**Proteins in the monomeric IgA1 size-exclusion fraction of jacalin-purified human serum**

IgA1 was captured from human serum on jacalin, a lectin that binds O-glycans such as those on the IgA1 hinge region. The eluate was then separated by size-exclusion chromatography, and the late-eluting fraction holding monomeric IgA1 was analysed. Serum came from people with IgA nephropathy and from healthy controls. IgA nephropathy is a kidney disease driven by immune complexes containing galactose-deficient IgA1.

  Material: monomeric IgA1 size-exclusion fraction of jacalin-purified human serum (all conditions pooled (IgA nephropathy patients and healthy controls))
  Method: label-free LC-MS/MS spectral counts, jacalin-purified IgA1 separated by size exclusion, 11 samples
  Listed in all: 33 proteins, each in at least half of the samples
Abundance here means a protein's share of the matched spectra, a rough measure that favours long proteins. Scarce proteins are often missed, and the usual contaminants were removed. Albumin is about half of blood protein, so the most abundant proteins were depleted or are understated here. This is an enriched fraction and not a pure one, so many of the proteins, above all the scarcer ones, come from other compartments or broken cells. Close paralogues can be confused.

gene	name	abundance (%)	found in
ITIH2	Inter-alpha-trypsin inhibitor heavy chain H2	21	11/11
ITIH1	Inter-alpha-trypsin inhibitor heavy chain H1	17	11/11
IGHA1	Immunoglobulin heavy constant alpha 1	17	11/11
ALB	Albumin	6	11/11
IGLC2/IGLC3	Immunoglobulin lambda constant 2	6	11/11
SERPING1	Plasma protease C1 inhibitor	4.8	10/11
APOA1	Apolipoprotein A-I	4.1	11/11
HP	Haptoglobin	3.7	11/11
IGKC	Immunoglobulin kappa constant	3.5	9/11
P0DOX7	Immunoglobulin kappa light chain	2.7	9/11
AMBP	Protein AMBP	1.5	11/11
C3	Complement C3	1.3	10/11
IGHD	Immunoglobulin heavy constant delta	1.2	9/11
FN1	Fibronectin	1	11/11
APOC3	Apolipoprotein C-III	1	10/11
APOA2	Apolipoprotein A-II	0.86	10/11
KNG1	Kininogen-1	0.83	10/11
JCHAIN	Immunoglobulin J chain	0.79	10/11
APOE	Apolipoprotein E	0.77	9/11
A2M	Alpha-2-macroglobulin	0.56	9/11
IGKV3-20	Immunoglobulin kappa variable 3-20	0.54	8/11
IGHG1	Immunoglobulin heavy constant gamma 1	0.49	9/11
P0DOX2	Immunoglobulin alpha-2 heavy chain	0.34	10/11
IGHV3-15	Immunoglobulin heavy variable 3-15	0.27	7/11
IGLL5	Immunoglobulin lambda-like polypeptide 5	0.23	6/11
IGKV3D-20	Immunoglobulin kappa variable 3D-20	0.2	7/11
IGHG3	Immunoglobulin heavy constant gamma 3	0.19	7/11
IGKV2-28/IGKV2-40/IGKV2D-40/…	Immunoglobulin kappa variable 2-28	0.16	9/11
IGLV3-21	Immunoglobulin lambda variable 3-21	0.12	6/11
CLU	Clusterin	0.12	8/11
C4A/C4B	Complement C4-A	0.12	6/11
IGHA2	Immunoglobulin heavy constant alpha 2	0.11	7/11
HBB	Hemoglobin subunit beta	0.082	6/11

Inter-alpha-trypsin inhibitor heavy chains H2 and H1 rank at or above IgA1 heavy chain, with the bikunin precursor AMBP and C1 inhibitor also prominent. Jacalin also captures other O-glycosylated serum proteins, so the fraction is not pure IgA1. IgD, which has an O-glycosylated hinge, is present as well.